**Vitamin D-binding protein (Gc) in Rattus norvegicus**

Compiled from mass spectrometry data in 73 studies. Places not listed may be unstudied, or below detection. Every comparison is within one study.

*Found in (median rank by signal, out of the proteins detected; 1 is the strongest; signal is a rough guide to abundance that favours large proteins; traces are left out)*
• cerebrospinal fluid; #27 of 730 (2 studies, 16 to 38)
• skin; #51 of 780 (1 study)
• blood serum; #48 of 660 (2 studies, 19 to 77)
• blood plasma; #34 of 230 (3 studies, 10 to 52)
• bronchoalveolar lavage fluid; #51 of 470 (1 study)
• right atrium; #180 of 5700 (1 study)
• left atrium; #190 of 5600 (1 study)
• urine; #160 of 1900 (1 study)
• neurointermediate lobe of pituitary; #360 of 7400 (2 studies, 230 to 480)
• gastrocnemius muscle; #96 of 400 (1 study)
• lung; #340 of 5100 (3 studies, 220 to 410)
• right ventricle; #280 of 3200 (2 studies, 280 to 290)
• liver microtissues; #170 of 880 (1 study)
• left ventricle; #420 of 5400 (1 study)
• blood; #220 of 1400 (1 study)
• heart left ventricle; #350 of 3300 (5 studies, 170 to 650)
• cochlea; #310 of 2000 (1 study)
• submandibular gland; #510 of 4700 (1 study)
• periodontal ligament; #200 of 600 (1 study)
• kidney tubules; #640 of 5900 (1 study)
• plantaris muscle; #290 of 1100 (1 study)
• heart ventricle; #400 of 2100 (1 study)
• kidney; #670 of 4000 (6 studies, 490 to 810)
• liver; #660 of 3300 (12 studies, middle half 500 to 910)
• heart; #530 of 2100 (11 studies, middle half 340 to 620)
• testis; #670 of 3000 (4 studies, 420 to 1700)
• skeletal muscle; #630 of 2600 (2 studies, 540 to 710)
• ovary; #710 of 2400 (1 study)
• thymus; #960 of 3800 (1 study)
• lateral septum; #970 of 3800 (1 study)
• glomerulus; #1300 of 6200 (1 study)
• spleen; #850 of 2600 (1 study)
• muscle; #640 of 1400 (1 study)
• primary hepatocytes; #850 of 2200 (1 study)
• heart primordium; #1600 of 7200 (1 study)
• trigeminal ganglion; #1400 of 4800 (1 study)
• colon; #870 of 1800 (1 study)
• primitive heart tube; #1800 of 7100 (1 study)
• brain; #1400 of 3500 (3 studies, 750 to 1500)
• visual cortex; #1200 of 1900 (1 study)
• spinal cord; #2700 of 6200 (3 studies, 1400 to 3300)
• frontal cortex; #2900 of 6700 (1 study)
• medial prefrontal cortex; #2600 of 4500 (1 study)
• hippocampus; #2900 of 5000 (4 studies, 2300 to 4500)
• nucleus accumbens; #3800 of 5900 (2 studies, 2700 to 4900)

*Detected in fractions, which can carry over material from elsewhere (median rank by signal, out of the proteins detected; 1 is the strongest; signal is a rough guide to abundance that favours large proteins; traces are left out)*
• primary hepatocytes, culture medium; #11 of 720 (1 study)
• urine, extracellular vesicles; #13 of 410 (1 study)
• blood plasma, depleted of abundant proteins; #23 of 270 (3 studies, 14 to 100)
• outer renal cortex, depleted of abundant proteins; #210 of 1500 (1 study)
• juxtamedullary renal cortex, depleted of abundant proteins; #250 of 1500 (1 study)
• right ventricle, mitochondria; #570 of 2500 (1 study)
• liver, microsomes; #850 of 5400 (1 study)

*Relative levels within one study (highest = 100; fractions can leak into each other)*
• right atrium 100, left atrium 94, right ventricle 81, left ventricle 42
• heart 100, lung 57, liver 45, testis 42, down to brain 4
• lung 100, kidney 53, skeletal muscle 47, testis 16
• lung 100, kidney 22, skeletal muscle 16, testis 13

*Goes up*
• Walker 256 tumour-bearing vs healthy control, both sedentary — blood serum of adult rats — 1.8x (n=5)
• trained Walker 256 tumour-bearing vs healthy sedentary control — blood serum of adult rats — 1.6x (n=5)
• myocardial infarction vs sham operation, 15 days after operation — heart tissue of rats — 1.5x (n=3)
• 4 h after 13.5 min ischemia-reperfusion vs early time point, without preconditioning — left ventricular myocardium of adult male Sprague-Dawley rats — 2.8x (n=8)
• Rbm20 knockout vs wild type — ventricular heart tissue of 3-week-old rats — 1.7x (n=8)
• 3 h after oleic acid vs before treatment — lung tissue of rats — 4.3x (n=3)
• 6 h after oleic acid vs before treatment — lung tissue of rats — 3.7x (n=3)
• 24 h after oleic acid vs before treatment — lung tissue of rats — 1.7x (n=3)
• cryoapplication spinal cord injury site vs intact (15 h) — spinal cord of adult Sprague-Dawley rats — 12x (n=2)

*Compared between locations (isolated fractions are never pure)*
• defect callus with scaffold vs contralateral bone, non-diabetic rats, 21 days — femoral bone tissue of rats — 1.4x higher (n=4)
• tubules vs glomeruli, after ex vivo perifusion — Rattus norvegicus — 3.9x higher (n=3)
• left atrium vs left ventricle — heart tissue of rats — 2.1x higher (n=3)
• liver vs brain — Rattus norvegicus — 12x higher (n=8, technical repeats)
• lung vs kidney — Rattus norvegicus — 1.7x higher (n=4)
• skeletal muscle vs liver, both fresh frozen — Rattus norvegicus — 2.1x lower (n=4)
• skeletal muscle vs heart — Rattus norvegicus — 2.1x lower (n=8, technical repeats)
• testis vs kidney — Rattus norvegicus — 3.2x lower (n=4)